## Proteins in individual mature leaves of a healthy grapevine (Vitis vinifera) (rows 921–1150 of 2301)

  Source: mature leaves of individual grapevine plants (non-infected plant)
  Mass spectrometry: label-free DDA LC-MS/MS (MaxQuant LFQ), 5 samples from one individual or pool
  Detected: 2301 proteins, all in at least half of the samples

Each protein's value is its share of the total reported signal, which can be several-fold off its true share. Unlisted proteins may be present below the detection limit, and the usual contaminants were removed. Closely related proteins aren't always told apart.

921. VIT_19s0014g05020 (Histone H2A): 39 ppm
922. VIT_05s0029g00440 (RRM domain-containing protein): 39 ppm
923. VIT_13s0019g03620 (PWWP domain-containing protein): 39 ppm
924. VIT_03s0038g00880 (Amidophosphoribosyltransferase): 39 ppm
925. PURA (Adenylosuccinate synthetase, chloroplastic): 39 ppm
926. VIT_17s0000g08410 (Peroxisomal membrane protein PEX14): 39 ppm
927. HT8 (Hexose transporter): 39 ppm
928. VIT_01s0011g04490 (ATP synthase subunit beta): 39 ppm
929. VIT_09s0002g05250 (Aminotransferase class I/classII large domain-containing protein): 39 ppm
930. VIT_17s0000g09780 (peptide-methionine (S)-S-oxide reductase): 39 ppm
931. VIT_02s0025g03970 (30S ribosomal protein S1): 39 ppm
932. VIT_00s0670g00010 (T-complex protein 1 subunit eta): 38 ppm
933. VIT_08s0040g00670 (4-alpha-glucanotransferase): 38 ppm
934. VIT_08s0040g03130 (Type II peroxiredoxin 2): 38 ppm
935. VIT_07s0005g01470 (Calcium-dependent phosphotriesterase superfamily protein): 38 ppm
936. VIT_06s0009g01130 (Molybdopterin biosynthesis protein CNX1): 38 ppm
937. VIT_08s0058g01310 (Elongation factor P): 38 ppm
938. VIT_09s0002g08670 (acetylornithine transaminase): 38 ppm
939. VIT_19s0027g00500 (Obg-like ATPase 1): 38 ppm
940. VIT_18s0001g09420 (PRISE-like Rossmann-fold domain-containing protein): 38 ppm
941. VITISV_035042 (Heme-binding protein 2): 38 ppm
942. VGT1 (Major facilitator superfamily (MFS) profile domain-containing protein): 38 ppm
943. VIT_10s0003g01240 (14-3-3 domain-containing protein): 38 ppm
944. VIT_01s0150g00400 (Calnexin-like 1): 38 ppm
945. VIT_13s0106g00350 (GDSL esterase/lipase): 38 ppm
946. VIT_00s0260g00060 (Peptidylprolyl isomerase): 38 ppm
947. 04A18_60 (Uncharacterized protein): 38 ppm
948. VIT_16s0039g00700 (Maltose excess protein 1-like, chloroplastic): 38 ppm
949. VIT_12s0035g01950 (2-C-methyl-D-erythritol 4-phosphate cytidylyltransferase, chloroplastic): 38 ppm
950. VIT_07s0191g00090 (14-3-3 domain-containing protein): 38 ppm
951. VIT_04s0008g05990 (threonine synthase): 37 ppm
952. VIT_13s0019g00090 (DUF674 domain-containing protein): 37 ppm
953. VIT_19s0014g04970 (KOW domain-containing protein): 37 ppm
954. VIT_12s0057g00010 (Diacylglycerol kinase): 37 ppm
955. VITISV_002812 (Histone H2A): 37 ppm
956. VIT_13s0073g00560 (DnaJ protein-like): 37 ppm
957. VITISV_031633 (Ycf54-like protein): 37 ppm
958. VIT_03s0180g00010 (Cysteine protease): 37 ppm
959. VIT_15s0046g02040 (CAAX prenyl protease): 37 ppm
960. VIT_14s0060g02310 (Large ribosomal subunit protein eL22): 37 ppm
961. VIT_00s0283g00020 (Ribonuclease): 37 ppm
962. VIT_11s0052g00040 (L-dopachrome isomerase): 37 ppm
963. VIT_01s0011g03590 (Large ribosomal subunit protein uL15/eL18 domain-containing protein): 36 ppm
964. VIT_01s0010g02280 (Protein HHL1, chloroplastic): 36 ppm
965. VITISV_005691 (Prohibitin): 36 ppm
966. VIT_18s0122g00160 (Stromal processing peptidase, chloroplastic): 36 ppm
967. VIT_02s0154g00080 (Monocopper oxidase-like protein SKU5): 36 ppm
968. Trxh4 (Thioredoxin): 36 ppm
969. VIT_06s0004g03360 (Carbamoyl phosphate synthase arginine-specific large chain, chloroplastic): 36 ppm
970. VIT_13s0067g01290 (Clathrin heavy chain): 36 ppm
971. VIT_14s0068g00720 (Ribonuclease): 36 ppm
972. VIT_13s0067g00550 (Clathrin light chain): 36 ppm
973. VIT_14s0128g00370 (serine--tRNA ligase): 36 ppm
974. VIT_12s0028g03780 (Riboflavin synthase): 36 ppm
975. VIT_03s0038g04490 (diaminopimelate decarboxylase): 36 ppm
976. VIT_15s0021g01760 (Palmitoyl-protein thioesterase 1): 35 ppm
977. VIT_06s0009g02300 (cysteine desulfurase): 35 ppm
978. VIT_14s0006g03200 (T-complex protein 1 subunit zeta 1): 35 ppm
979. VIT_14s0068g01030 (Cytochrome b-c1 complex subunit Rieske, mitochondrial): 35 ppm
980. VIT_05s0049g01310 (Large ribosomal subunit protein eL14 domain-containing protein): 35 ppm
981. VIT_17s0000g02860 (Tr-type G domain-containing protein): 35 ppm
982. VIT_01s0244g00030 (Acyl carrier protein): 35 ppm
983. VIT_04s0023g02450 (Cysteine protease RD19A): 35 ppm
984. PFK (ATP-dependent 6-phosphofructokinase): 35 ppm
985. nad7 (NADH dehydrogenase subunit 7): 35 ppm
986. VIT_17s0000g08170 (T-complex protein 1 subunit gamma): 35 ppm
987. VIT_15s0046g03340 (acetyl-CoA carboxytransferase): 35 ppm
988. VIT_04s0008g07110 (Peptidase A1 domain-containing protein): 35 ppm
989. VIT_00s1506g00010 (Ras-related protein RABB1c): 35 ppm
990. VIT_00s0304g00070 (PLAT domain-containing protein): 35 ppm
991. VIT_08s0007g03300 (Iron-sulfur cluster biosynthesis family protein): 35 ppm
992. VIT_10s0116g01650 (adenylyl-sulfate reductase (glutathione)): 35 ppm
993. VIT_15s0046g02300 (Cysteine synthase): 35 ppm
994. VIT_12s0057g00400 (threonine--tRNA ligase): 35 ppm
995. VIT_02s0087g00400 (Pectin acetylesterase): 35 ppm
996. VIT_17s0000g04910 (beta-aspartyl-peptidase): 35 ppm
997. VIT_09s0054g01770 (Protein HIGH CHLOROPHYLL FLUORESCENCE PHENOTYPE 173, chloroplastic): 35 ppm
998. rps7-A (Small ribosomal subunit protein uS7cz/uS7cy): 35 ppm
999. VIT_14s0083g00110 (allene-oxide cyclase): 35 ppm
1000. rps3 (Small ribosomal subunit protein uS3c): 34 ppm
1001. VIT_11s0016g04970 (NADH-cytochrome b5 reductase): 34 ppm
1002. VIT_07s0005g01820 (NIF system FeS cluster assembly NifU C-terminal domain-containing protein): 34 ppm
1003. VITISV_002784 (Enoyl reductase (ER) domain-containing protein): 34 ppm
1004. VIT_15s0046g01780 (Large ribosomal subunit protein uL5c): 34 ppm
1005. VIT_07s0031g00050 (Uncharacterized protein): 34 ppm
1006. VIT_17s0000g01240 (Gamma carbonic anhydrase-like 2, mitochondrial): 34 ppm
1007. VIT_11s0016g00830 (Methylthioribose-1-phosphate isomerase): 34 ppm
1008. VIT_01s0150g00160 (Cytochrome b-c1 complex subunit Rieske, mitochondrial): 34 ppm
1009. VIT_12s0028g03200 (Aminotransferase class I/classII large domain-containing protein): 34 ppm
1010. VIT_14s0128g00320 (Amidase domain-containing protein): 34 ppm
1011. VIT_08s0007g04210 (TRASH domain-containing protein): 34 ppm
1012. VIT_03s0038g03050 (F-box domain-containing protein): 34 ppm
1013. VIT_16s0098g00970 (Uncharacterized protein): 34 ppm
1014. VIT_09s0018g00400 (DUF1995 domain-containing protein): 33 ppm
1015. VIT_03s0063g00010 (Leucine-rich repeat extensin-like protein 3): 33 ppm
1016. VIT_15s0048g00670 (Small ribosomal subunit protein uS15 N-terminal domain-containing protein): 33 ppm
1017. VIT_01s0011g01800 (Inositol-1-monophosphatase): 33 ppm
1018. VIT_09s0002g08480 (Probable quinone oxidoreductase): 33 ppm
1019. VITISV_033269 (Uncharacterized protein): 33 ppm
1020. VIT_01s0011g03410 (Ubiquitin receptor RAD23): 33 ppm
1021. VIT_17s0000g00290 (Alpha-mannosidase): 33 ppm
1022. VIT_00s2377g00010 (Uncharacterized protein): 33 ppm
1023. VIT_03s0038g04270 (STI1/HOP DP domain-containing protein): 33 ppm
1024. VIT_11s0103g00120 (phenylalanine--tRNA ligase): 33 ppm
1025. VIT_04s0043g00380 (LOW protein: ammonium transporter 1-like protein): 33 ppm
1026. VITISV_003816 (60S acidic ribosomal protein P2B): 33 ppm
1027. METK5 (S-adenosylmethionine synthase 5): 33 ppm
1028. VITISV_022298 (Glycosyltransferase): 33 ppm
1029. VIT_12s0057g00020 (Protein thylakoid formation 1, chloroplastic): 33 ppm
1030. VIT_01s0011g00690 (UDP-glucose 6-dehydrogenase): 33 ppm
1031. VIT_11s0016g03690 (Uncharacterized protein): 33 ppm
1032. VIT_18s0001g02550 (Delta-aminolevulinic acid dehydratase): 33 ppm
1033. VIT_00s2579g00010 (Phosphoserine aminotransferase): 33 ppm
1034. VIT_11s0016g04570 (Putative inactive receptor kinase): 33 ppm
1035. VIT_05s0051g00440 (GDT1 family protein): 33 ppm
1036. VIT_05s0020g04900 (Ureidoglycolate hydrolase): 33 ppm
1037. VITISV_004873 (Polyadenylate-binding protein): 33 ppm
1038. VIT_00s2851g00010 (STI1 domain-containing protein): 33 ppm
1039. VIT_17s0053g00680 (Protein argonaute 1): 33 ppm
1040. VIT_00s0620g00020 (Hyaluronan/mRNA-binding protein domain-containing protein): 32 ppm
1041. VIT_08s0007g07280 (Superoxide dismutase): 32 ppm
1042. VIT_10s0003g04390 (ABC-type xenobiotic transporter): 32 ppm
1043. VIT_18s0001g12370 (Glucose-6-phosphate isomerase): 32 ppm
1044. VIT_13s0019g00320 (PsbP C-terminal domain-containing protein): 32 ppm
1045. VIT_05s0020g01140 (Large ribosomal subunit protein uL18c): 32 ppm
1046. VIT_14s0006g01410 (fructokinase): 32 ppm
1047. VIT_04s0008g03620 (ER membrane protein complex subunit 1): 32 ppm
1048. VIT_11s0052g00030 (K Homology domain-containing protein): 32 ppm
1049. VIT_17s0000g04690 (DNA-directed RNA polymerase): 32 ppm
1050. VITISV_040069 (UDP-glycosyltransferase 83A1): 32 ppm
1051. VIT_19s0014g00980 (folate gamma-glutamyl hydrolase): 32 ppm
1052. VIT_16s0022g02170 (alpha-L-fucosidase): 32 ppm
1053. adk (Uncharacterized protein): 32 ppm
1054. VITISV_038240 (3-ketoacyl-CoA synthase): 32 ppm
1055. VIT_02s0025g03480 (Kinesin-like protein KIN-14J): 32 ppm
1056. VIT_14s0171g00310 (Histone-lysine N-methyltransferase setd3): 31 ppm
1057. VIT_05s0029g01200 (methionine--tRNA ligase): 31 ppm
1058. VIT_02s0025g02780 (60S acidic ribosomal protein P1): 31 ppm
1059. VIT_01s0026g01630 (2-oxoadipate dioxygenase/decarboxylase): 31 ppm
1060. VIT_04s0023g00600 (Isopentenyl diphosphate isomerase II(IPI2)): 31 ppm
1061. VIT_04s0023g03820 (3-dehydroquinate synthase, chloroplastic): 31 ppm
1062. VIT_03s0038g01380 (EF-hand domain-containing protein): 31 ppm
1063. VIT_07s0005g02620 (proline--tRNA ligase): 31 ppm
1064. VIT_09s0002g04830 (RanBD1 domain-containing protein): 31 ppm
1065. VIT_12s0057g01240 (indole-3-glycerol-phosphate synthase): 31 ppm
1066. VIT_06s0080g00280 (Probable sodium/metabolite cotransporter BASS4, chloroplastic): 31 ppm
1067. VITISV_006537 (DUF7148 domain-containing protein): 31 ppm
1068. VIT_09s0002g00170 (AAA+ ATPase domain-containing protein): 31 ppm
1069. VIT_19s0015g01270 (Proteasome activator subunit 4): 31 ppm
1070. VIT_12s0134g00060 (Uncharacterized protein): 31 ppm
1071. VIT_09s0002g06660 (RNA helicase): 31 ppm
1072. VIT_07s0151g00870 (PHD-type domain-containing protein): 31 ppm
1073. VIT_09s0002g07210 (Chaperone protein DnaJ): 31 ppm
1074. VITISV_012293 (Kinesin motor domain-containing protein): 31 ppm
1075. VIT_03s0017g02360 (ABC1-like kinase): 30 ppm
1076. VIT_15s0021g00480 (Dynamin-related protein 1E): 30 ppm
1077. VIT_07s0005g04760 (Carbohydrate kinase PfkB domain-containing protein): 30 ppm
1078. VIT_04s0023g02050 (inorganic diphosphatase): 30 ppm
1079. VIT_14s0066g00450 (Altered inheritance of mitochondria protein 32): 30 ppm
1080. rpl14 (Large ribosomal subunit protein uL14c): 30 ppm
1081. VIT_11s0016g00020 (Eukaryotic translation initiation factor 5A): 30 ppm
1082. VIT_15s0046g02270 (Uncharacterized protein): 30 ppm
1083. VIT_12s0059g00230 (AB hydrolase-1 domain-containing protein): 30 ppm
1084. VIT_06s0009g03780 (NAD(P)-binding domain-containing protein): 30 ppm
1085. VIT_18s0001g06590 (RNA-binding protein CP33, chloroplastic): 30 ppm
1086. VIT_10s0003g05390 (FAD-binding PCMH-type domain-containing protein): 30 ppm
1087. VIT_03s0132g00200 (methylmalonate-semialdehyde dehydrogenase (CoA acylating)): 30 ppm
1088. VIT_13s0067g01840 (Ferritin): 30 ppm
1089. VIT_01s0010g03660 (Uncharacterized protein): 30 ppm
1090. VIT_11s0016g02990 (arginine--tRNA ligase): 30 ppm
1091. VIT_12s0028g00260 (phosphoribosylamine--glycine ligase): 30 ppm
1092. VIT_18s0001g11150 (Peptidase S9 prolyl oligopeptidase catalytic domain-containing protein): 30 ppm
1093. VIT_04s0079g00800 (DJ-1/PfpI domain-containing protein): 30 ppm
1094. VIT_05s0102g00710 (fructokinase): 30 ppm
1095. VITISV_007348 (fructose-bisphosphatase): 30 ppm
1096. VIT_07s0031g01330 (alanine--glyoxylate transaminase): 30 ppm
1097. VIT_08s0217g00020 (ERBB-3 BINDING PROTEIN 1): 30 ppm
1098. VIT_15s0021g01160 (RRM domain-containing protein): 30 ppm
1099. VITISV_010789 (Rhodanese domain-containing protein): 30 ppm
1100. VIT_04s0044g01140 (RRM domain-containing protein): 30 ppm
1101. VIT_05s0124g00360 (non-specific protein-tyrosine kinase): 30 ppm
1102. VIT_18s0001g09570 (NADP-dependent oxidoreductase domain-containing protein): 30 ppm
1103. VIT_15s0048g02080 (SRP54-type proteins GTP-binding domain-containing protein): 30 ppm
1104. VIT_05s0020g04800 (H15 domain-containing protein): 30 ppm
1105. VIT_07s0005g00690 (Large ribosomal subunit protein uL15/eL18 domain-containing protein): 29 ppm
1106. VIT_12s0028g00350 (T-complex protein 1 subunit epsilon): 29 ppm
1107. VIT_05s0062g00830 (S1 motif domain-containing protein): 29 ppm
1108. VIT_12s0059g01560 (protein disulfide-isomerase): 29 ppm
1109. VIT_12s0057g00940 (Glucose-6-phosphate 1-dehydrogenase): 29 ppm
1110. VIT_13s0073g00120 (40S ribosomal protein S17): 29 ppm
1111. VIT_12s0142g00420 (HMA domain-containing protein): 29 ppm
1112. VIT_09s0070g00050 (40S ribosomal protein S12): 29 ppm
1113. VIT_11s0052g01710 (Xylose isomerase): 29 ppm
1114. VIT_07s0005g04750 (Succinate dehydrogenase subunit 6, mitochondrial): 29 ppm
1115. VITISV_036125 (Mce/MlaD domain-containing protein): 29 ppm
1116. VIT_09s0002g06980 (PIFI-like Ig-like domain-containing protein): 29 ppm
1117. VITISV_000937 (Uncharacterized protein): 29 ppm
1118. VIT_13s0019g02070 (phosphoribosylformylglycinamidine synthase): 29 ppm
1119. GDH (L-galactose dehydrogenase): 29 ppm
1120. VIT_17s0000g07610 (NADH-ubiquinone reductase complex 1 MLRQ subunit): 29 ppm
1121. VIT_18s0001g10830 (Patatin): 28 ppm
1122. VIT_03s0038g00800 (NADP-dependent oxidoreductase domain-containing protein): 28 ppm
1123. VITISV_033718 (Peptidase M20 dimerisation domain-containing protein): 28 ppm
1124. VIT_06s0061g00410 (ABC transporter domain-containing protein): 28 ppm
1125. VIT_10s0071g01060 (Pyruvate kinase): 28 ppm
1126. VIT_01s0011g01730 (Protein phloem 2-like A9): 28 ppm
1127. VIT_11s0016g00170 (SEC7 domain-containing protein): 28 ppm
1128. VIT_12s0035g01140 (Uncharacterized protein): 28 ppm
1129. VIT_04s0023g00830 (Calreticulin): 28 ppm
1130. VIT_12s0057g01000 (Transmembrane protein): 28 ppm
1131. VIT_10s0405g00030 (Inositol-1-monophosphatase): 28 ppm
1132. VIT_00s0551g00020 (Ribosomal protein L15): 28 ppm
1133. VIT_14s0108g00580 (PDZ domain-containing protein): 28 ppm
1134. VIT_01s0011g02000 (Carboxypeptidase): 28 ppm
1135. VIT_14s0060g00120 (Germin-like protein 2): 28 ppm
1136. VIT_04s0008g03050 (acetylglutamate kinase): 28 ppm
1137. VIT_07s0031g01190 (MICOS complex subunit MIC60): 28 ppm
1138. VIT_17s0000g02400 (Amidase domain-containing protein): 27 ppm
1139. VIT_01s0011g00560 (Plasma membrane-associated cation-binding protein 1): 27 ppm
1140. VIT_11s0016g03720 (Aspartate aminotransferase): 27 ppm
1141. VITISV_040668 (Peptidase M16C associated domain-containing protein): 27 ppm
1142. VIT_12s0034g01180 (Plastid lipid-associated protein/fibrillin conserved domain-containing protein): 27 ppm
1143. VIT_10s0003g02650 (60S ribosomal protein L32-1): 27 ppm
1144. VIT_14s0068g01260 (Mitochondrial phosphate carrier protein 3, mitochondrial): 27 ppm
1145. VIT_14s0066g02380 (Protein transport protein SEC13-like B): 27 ppm
1146. VITISV_005100 (PDZ domain-containing protein): 27 ppm
1147. VIT_09s0018g02110 (O-fucosyltransferase family protein): 27 ppm
1148. VIT_16s0100g00290 (L-idonate 5-dehydrogenase): 27 ppm
1149. VIT_13s0019g04590 (ArsA/GET3 Anion-transporting ATPase-like domain-containing protein): 27 ppm
1150. VIT_06s0004g08220 (26S proteasome regulatory subunit 6B homolog): 27 ppm